## Rattus norvegicus Pcbd2 Thioredoxin domain containing 15

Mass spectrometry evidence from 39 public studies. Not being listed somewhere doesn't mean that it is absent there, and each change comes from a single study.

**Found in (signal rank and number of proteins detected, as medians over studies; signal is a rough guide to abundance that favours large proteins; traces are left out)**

* PC12 cells	no. 1000 of 3900 (1 study)
* kidney	no. 1600 of 6500 (2 studies, 1400 to 1800)
* heart	no. 1300 of 4300 (4 studies, 1300 to 2400)
* bronchoalveolar lavage fluid	no. 660 of 1100 (1 study)
* atrial cardiomyocytes	no. 1500 of 4400 (1 study)
* nucleus accumbens	no. 1900 of 5900 (2 studies, 1100 to 2800)
* left ventricle	no. 2000 of 5400 (1 study)
* bone marrow mesenchymal stromal cells	no. 2400 of 7300 (1 study)
* neurointermediate lobe of pituitary	no. 2400 of 7400 (2 studies, 2100 to 2700)
* liver	no. 1700 of 3700 (5 studies, 1000 to 2900)
* heart left ventricle	no. 1700 of 3300 (3 studies, 1700 to 1900)
* right ventricle	no. 2200 of 5300 (1 study)
* cardiomyocytes	no. 2300 of 5500 (1 study)
* right atrium	no. 2400 of 5700 (1 study)
* spinal cord	no. 2800 of 7100 (1 study)
* left atrium	no. 2600 of 5600 (1 study)
* lung	no. 2400 of 5100 (1 study)
* cerebral cortex	no. 2500 of 3900 (1 study)
* testis	no. 3000 of 5600 (1 study)
* frontal cortex	no. 3100 of 5800 (2 studies, 1600 to 4500)
* heart primordium	no. 3400 of 7200 (1 study)
* skeletal muscle	no. 2400 of 3400 (1 study)
* trigeminal ganglion	no. 2900 of 4800 (1 study)
* hippocampus	no. 3300 of 5600 (3 studies, 3100 to 3400)
* R28 cells	no. 2900 of 4200 (1 study)
* primitive heart tube	no. 3800 of 7100 (1 study)
* INS-1 cells	no. 3300 of 5000 (1 study)
* INS-1E cells	no. 5200 of 10000 (1 study)

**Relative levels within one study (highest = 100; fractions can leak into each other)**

* kidney 100, lung 55, skeletal muscle 46, testis 44
* fractions of INS-1E cells: membranes 100, cytoplasm 60, whole 60, nucleus 23

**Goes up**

* membrane-enriched fraction of rat L6 myoblast cell line differentiated into myotubes; 3 days of differentiation vs undifferentiated myoblasts: 1.9-fold (n=3)
* membrane-enriched fraction of rat L6 myoblast cell line differentiated into myotubes; 7-day myotubes vs undifferentiated myoblasts: 2.5-fold (n=3)
* liver of male Sprague-Dawley rats; pork protein diet vs casein diet: 1.7-fold (n=10)

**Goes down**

* neonatal rat ventricular myocytes in culture; Tbx18 transduction vs GFP transduction: 1.3-fold (n=5)

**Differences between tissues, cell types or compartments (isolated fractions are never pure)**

* Rattus norvegicus INS-1E cells; nucleus vs total lysate: 2.7-fold lower (n=3)
* heart tissue of rats; left atrium vs left ventricle: 1.7-fold lower (n=3)
* Rattus norvegicus; lung vs kidney: 2-fold lower (n=4)
* Rattus norvegicus; leg muscle vs kidney: 2-fold lower (n=4)
* Rattus norvegicus; testis vs kidney: 2.2-fold lower (n=4)